**Gangliosides GM1, GM2 and GM3 in wild-type mouse brain tissue**

Cortex and hippocampus from saline-perfused wild-type mice, controls in an Atp13a2 knockout study, were analysed with a targeted LC-MS/MS method for monosialogangliosides. These sialic acid-bearing glycosphingolipids are abundant in neuronal membranes and are degraded in lysosomes.

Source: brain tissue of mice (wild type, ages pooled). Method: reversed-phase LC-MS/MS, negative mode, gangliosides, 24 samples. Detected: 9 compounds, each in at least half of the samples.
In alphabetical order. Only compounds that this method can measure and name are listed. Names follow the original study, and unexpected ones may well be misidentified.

compound	seen_in
GM1 d34:1	24/24
GM1 d36:1	24/24
GM1 d38:1	14/24
GM2 d34:1	24/24
GM2 d36:1	24/24
GM3 34:1;O2	24/24
GM3 d36:1	24/24
GM3 d38:1	24/24
GM3 d40:1	24/24

GM1 is detected with ceramide compositions from d34:1 to d38:1, GM2 at d34:1 and d36:1, and GM3 from d34:1 to d40:1. GM2 and GM3 are precursors and breakdown intermediates of the complex brain gangliosides.